# APZ42_027867 (Eukaryotic translation initiation factor 4C) in Daphnia magna

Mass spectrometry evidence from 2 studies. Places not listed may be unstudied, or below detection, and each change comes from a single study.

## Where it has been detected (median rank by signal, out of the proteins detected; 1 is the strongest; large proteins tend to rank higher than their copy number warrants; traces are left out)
gut | rank 670 of 5000 (1 study)
whole body | rank 640 of 4400 (1 study)
whole organism | rank 1400 of 2300 (1 study)